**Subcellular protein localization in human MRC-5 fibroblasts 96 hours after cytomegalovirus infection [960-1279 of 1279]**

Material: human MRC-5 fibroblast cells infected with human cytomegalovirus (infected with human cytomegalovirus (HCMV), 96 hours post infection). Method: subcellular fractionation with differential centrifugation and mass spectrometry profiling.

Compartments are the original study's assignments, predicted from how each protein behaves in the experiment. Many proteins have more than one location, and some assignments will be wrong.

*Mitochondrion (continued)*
- PRDX3
- PRORP
- PTCD1
- PTCD3
- PTGES2	UniProt gives Golgi and cytoplasm
- PTPMT1
- PUS1
- PYURF
- QRSL1
- RCC1L
- RDH13
- RHOT2
- RIDA
- RPUSD4
- RTN4IP1
- SARS2
- SBDS	UniProt gives cytoplasm and nucleus
- SCO1
- SCO2
- SDHA
- SDHB
- SDR39U1
- SFXN1
- SFXN3
- SHMT2
- SLC25A10
- SLC25A11
- SLC25A12
- SLC25A13
- SLC25A20
- SLC25A22
- SLC25A24
- SLC25A29
- SLC25A3
- SLC25A5
- SLC30A9
- SLIRP
- SPRYD4
- SSBP1
- STOML2
- SUCLG1
- SUCLG2
- SUOX
- SUPV3L1
- SURF1
- SYNJ2BP
- TACO1
- TAMM41
- TARS2
- TBRG4
- TFAM
- TFB1M
- TFB2M
- TIMM10
- TIMM10B
- TIMM13
- TIMM21
- TIMM23B
- TIMM29
- TIMM44
- TIMM50
- TIMM8A
- TIMM8B
- TIMM9
- TIMMDC1
- TMEM11
- TMEM126A
- TMEM65
- TMLHE
- TOMM40
- TOMM70
- TRAP1
- TRMT10C
- TRNT1
- TSFM
- TST
- TUFM
- TXN2
- TXNRD2
- UQCC1
- UQCC2
- UQCRC1
- UQCRFS1
- UQCRH
- VARS2
- VDAC3
- YARS2
- YBEY	UniProt gives nucleus

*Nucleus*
- DDX17
- DDX19B
- DDX5
- DHX9
- DNAJA1
- DNAJA2	UniProt gives membrane
- DNAJB6
- EIF2AK2
- EIF4A1	UniProt gives cytoplasm and perinuclear region
- FXR1
- GCN1	UniProt gives cytoplasm
- GSTM3	UniProt gives cytoplasm
- HNRNPA1
- HNRNPA2B1
- HNRNPA3
- HNRNPF
- HNRNPH1
- HNRNPH3
- HNRNPK
- HNRNPL
- HNRNPM
- HNRNPU
- HSPB8
- MATR3
- MLF2
- NES
- NOP56
- POLR2H
- PRKDC
- RPL18A	UniProt gives cytoplasm
- RPL35A	UniProt gives cytoplasm
- RPS3
- SEC31A	UniProt gives cytoplasm and cytoplasmic vesicle
- SRSF3
- TK1	UniProt gives cytoplasm
- TRIM28
- U2AF1

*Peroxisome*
- ABCD1
- ABCD3
- ACAA1
- ACAD11
- ACOX1
- ACOX3
- AGPS
- CAT
- CROT
- DHRS4
- ECI2
- EHHADH
- GNPAT
- GREM1	UniProt gives secreted
- HACL1
- HSD17B4
- LONP2
- PEX11B
- PEX13
- PEX14
- PEX16
- PEX3
- PHYH
- SCP2
- XRCC6	UniProt gives nucleus and chromosome

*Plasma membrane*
- ABCC1
- ABCC4
- ADAM17
- ADGRE5
- AFG1L	UniProt gives mitochondrion
- ALCAM
- ANPEP
- AP2A1
- AP2A2
- AP2B1
- AP2M1
- AP2S1
- ATP11C
- ATP12A
- ATP1A1
- ATP1B1
- ATP1B3
- ATP2B1
- ATP2B4
- ATP6V1G1
- B2M
- BCAM
- BSG
- BTN2A1
- CACNA2D1
- CADM1
- CALHM5
- CALM1	UniProt gives cytoplasm and cytoskeleton
- CAPN5
- CAV2
- CAVIN1
- CAVIN2	UniProt gives cytoplasm and cytosol
- CD151
- CD248
- CD276
- CD46	UniProt gives cytoplasmic vesicle and secretory vesicle
- CD47
- CD55
- CD59
- CD63
- CD81
- CD82
- CD9
- CDCP1
- CDH2
- CLCN7	UniProt gives lysosome
- CLDND1
- CLTA	UniProt gives cytoplasmic vesicle membrane and membrane
- CLTC	UniProt gives cytoplasmic vesicle membrane and membrane
- CSPG4
- CTNNA1
- CTNNB1
- CYBRD1
- CYFIP1	UniProt gives cytoplasm and perinuclear region
- DLG1
- DNAJC5
- DPP4
- EDIL3
- ENG
- ENPP1
- EPB41L5
- EPHA2
- EXOC3	UniProt gives cytoplasm and perinuclear region
- EXOC4	UniProt gives midbody and midbody ring
- FAP
- FARP1
- FAS
- FLNA	UniProt gives cytoplasm and cell cortex
- FLNB	UniProt gives cytoplasm and cell cortex
- FLOT1
- FLOT2
- GLIPR2	UniProt gives Golgi
- GNA11
- GNA13
- GNAI1
- GNAI2
- GNAI3
- GNAQ
- GNAS
- GNB1
- GNB2
- GNG12
- GNG2
- GNG5
- GOLGA7	UniProt gives Golgi
- GYPC
- HIP1	UniProt gives cytoplasm and nucleus
- HLA-B
- HLA-G
- ICAM1
- ITGA1
- ITGA2
- ITGA3
- ITGA5
- ITGA6
- ITGAV
- ITGB3
- ITGB5
- JUP
- KIDINS220
- LAMP1
- LGALS3
- LGALS8	UniProt gives cytoplasmic vesicle and cytoplasm
- LIN7C
- LRRC8A
- LYN
- MCAM
- MME
- MMP14
- MYO1B
- MYO6	UniProt gives Golgi and nucleus
- NCL	UniProt gives nucleus and nucleolus
- NF2	UniProt gives cell projection and filopodium membrane
- NPTN
- NT5E
- OCC1
- PDCD6IP
- PICALM
- PLAUR
- PLPP2
- PLPP3
- PLSCR1
- PLXNB2
- PRNP
- PSEN1
- PTK7
- PVR
- RAB35
- RALA
- RALB
- RAP2B	UniProt gives recycling endosome membrane
- RFTN1
- RP2
- RPL5	UniProt gives cytoplasm and nucleus
- RRAS
- RRAS2
- SDCBP
- SEPTIN11	UniProt gives cytoplasm and cytoskeleton
- SEPTIN2	UniProt gives cytoplasm and cytoskeleton
- SEPTIN7	UniProt gives cytoplasm and chromosome
- SH3BP4
- SIRPA
- SLC14A1
- SLC16A1
- SLC16A3
- SLC1A5
- SLC2A1
- SLC2A3
- SLC30A1
- SLC35F6	UniProt gives mitochondrion and lysosome
- SLC3A2
- SLC4A2
- SLC7A5
- SNAP23
- SNTB2
- SPTAN1	UniProt gives cytoplasm and cytoskeleton
- STOM
- STUB1	UniProt gives cytoplasm and nucleus
- STX3
- STX4
- STXBP1	UniProt gives cytoplasm and cytosol
- STXBP3
- SYNGR2	UniProt gives cytoplasmic vesicle membrane and cytoplasmic vesicle
- THY1
- TMEM119
- TMEM47
- TPBG
- TRPA1
- UTRN
- VAMP5